**Chromatin-enriched proteins of dark-grown Arabidopsis Col-0 seedlings on low phosphate with jasmonic acid versus standard medium**

Wild-type Arabidopsis thaliana (Col-0) seedlings were grown for five days in darkness on one of two media. One was low in phosphate (2.5 µM instead of 2.5 mM) and supplemented with 50 µM jasmonic acid; the other was standard medium with DMSO only. Chromatin was enriched from the shoots after formaldehyde cross-linking. Phosphate starvation and jasmonate both restrain seedling growth and interact in stress signalling.

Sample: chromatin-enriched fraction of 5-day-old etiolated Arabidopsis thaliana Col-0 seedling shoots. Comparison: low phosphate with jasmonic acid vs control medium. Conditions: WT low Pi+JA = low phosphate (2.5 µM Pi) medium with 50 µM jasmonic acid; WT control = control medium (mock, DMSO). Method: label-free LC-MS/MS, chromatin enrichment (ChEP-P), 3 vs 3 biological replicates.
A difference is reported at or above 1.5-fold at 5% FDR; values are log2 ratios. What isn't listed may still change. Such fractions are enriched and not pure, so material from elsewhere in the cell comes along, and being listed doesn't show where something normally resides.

Of 895 proteins tested, 45 were higher and 4 lower in “WT low Pi+JA” than in “WT control”.

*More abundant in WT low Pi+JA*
ARGAH2 (Arginase 2, chloroplastic/mitochondrial) [Q9ZPF5]: +5.6, q=0.002; GLN1-2 (Glutamine synthetase cytosolic isozyme 1-2) [Q8LCE1]: +4.7, q=0.04; JAL35 (Jacalin-related lectin 35) [O04309]: +4.5, q=0.007; ANN1 (Annexin D1) [Q9SYT0]: +4.3, q=0.003; PAP85 (Vicilin-like seed storage protein At3g22640) [Q9LUJ7]: +4.0, q=0.02; At1g14950 (Polyketide cyclase/dehydrase and lipid transport superfamily protein) [AT1G14950]: +3.9, q=0.04; ANN4 (Annexin D4) [Q9ZVJ6]: +3.9, q=0.003; DHAR1 (Glutathione S-transferase DHAR1, mitochondrial) [Q9FWR4]: +3.8, q=0.002; ADK2 (Adenosine kinase 2) [Q9LZG0]: +3.6, q=0.03; GSTF9 (Glutathione S-transferase F9) [O80852]: +3.5, q=0.003; NMT2 (Phosphoethanolamine N-methyltransferase 2) [Q944H0]: +3.5, q=0.002; SAM1 (S-adenosylmethionine synthase 1) [P23686]: +3.4, q=0.003; CRB (12S seed storage protein CRB) [P15456]: +3.2, q=0.04; JAL22 (Jacalin-related lectin 22) [O80950]: +3.0, q=0.04; JAL33 (Jacalin-related lectin 33) [O04311]: +2.9, q=0.04; PGM1 (2,3-bisphosphoglycerate-independent phosphoglycerate mutase 1) [O04499]: +2.9, q=0.003; SPDSYN1 (Spermidine synthase 1) [Q9ZUB3]: +2.7, q=0.04; RIDA (Reactive Intermediate Deaminase A, chloroplastic) [Q94JQ4]: +2.6, q=0.04; ANN2 (Annexin D2) [Q9XEE2]: +2.6, q=0.02.
PAL1/PAL3/PAL4/… (Phenylalanine ammonia-lyase 1) [P35510]: +2.5, q=0.03; DHS1 (Phospho-2-dehydro-3-deoxyheptonate aldolase 1, chloroplastic) [P29976]: +2.5, q=0.03; At3g55410 (2-oxoglutarate dehydrogenase, E1 component) [AT3G55410]: +2.5, q=0.03; PPC1 (Phosphoenolpyruvate carboxylase 1) [Q9MAH0]: +2.0, q=0.04.

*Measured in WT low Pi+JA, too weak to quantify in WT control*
RBCS-3B/RBCS-2B/RBCS-1B (Ribulose bisphosphate carboxylase small subunit 3B, chloroplastic) [P10798]: 3/3 replicates; CORI3 (Cystine lyase CORI3) [Q9SUR6]: 3/3 replicates; JAL41 (Jacalin-related lectin 41) [Q9FGC5]: 3/3 replicates; IGMT5 (Indole glucosinolate O-methyltransferase 5) [Q9SRD4]: 3/3 replicates; AOC2 (Allene oxide cyclase 2, chloroplastic) [Q9LS02]: 3/3 replicates; JAL5 (Jacalin-related lectin 5) [Q9ZU23]: 3/3 replicates; UGD2 (UDP-glucose 6-dehydrogenase 2) [Q9LIA8]: 3/3 replicates; BGLU21 (Beta-glucosidase 21) [Q9C525]: 3/3 replicates; MBP1 (Myrosinase-binding protein 1) [Q9SAV0]: 3/3 replicates; AOC1 (Allene oxide cyclase 1, chloroplastic) [Q9LS03]: 3/3 replicates; AXS1 (UDP-D-apiose/UDP-D-xylose synthase 1) [Q9ZUY6]: 3/3 replicates; At4g18440 (L-Aspartase-like family protein) [AT4G18440]: 3/3 replicates; PGDH2 (D-3-phosphoglycerate dehydrogenase 2, chloroplastic) [O04130]: 3/3 replicates; GGP1 (Gamma-glutamyl peptidase 1) [Q9M0A7]: 3/3 replicates; At3g20940 (cytochrome P450, family 705, subfamily A, polypeptide 30) [AT3G20940]: 3/3 replicates; CYP705A5 (Cytochrome P450 705A5) [Q9FI39]: 3/3 replicates; CYP83B1 (Cytochrome P450 83B1) [O65782]: 3/3 replicates; At1g54020 (GDSL esterase/lipase At1g54020) [Q9C5N8]: 3/3 replicates; At3g28220 (TRAF-like family protein) [AT3G28220]: 3/3 replicates; MSRB7 (Peptide methionine sulfoxide reductase B7) [Q8VY86]: 3/3 replicates; CYP705A12 (Cytochrome P450 705A12) [Q9FH67]: 3/3 replicates.
ECA1 (Calcium-transporting ATPase 1, endoplasmic reticulum-type) [P92939]: 3/3 replicates.

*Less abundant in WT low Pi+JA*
ADK1 (Adenosine kinase 1) [Q9SF85]: -3.0, q=0.03; RPS20 (Small ribosomal subunit protein bS20c) [Q9ASV6]: -2.3, q=0.03; PAT (Bifunctional aspartate aminotransferase and glutamate/aspartate-prephenate aminotransferase) [Q9SIE1]: -2.2, q=0.04; NUDT3 (Nudix hydrolase 3) [Q8L831]: -1.8, q=0.04.

Jasmonate-responsive proteins dominate the increases, including allene oxide cyclases AOC1 and AOC2, CORI3, jacalin-related lectins and MBP1. Seed storage proteins, namely the 12S cruciferin CRB and a vicilin-like protein, are also higher. Many of the listed proteins are cytoplasmic, so the enriched fraction is not pure chromatin.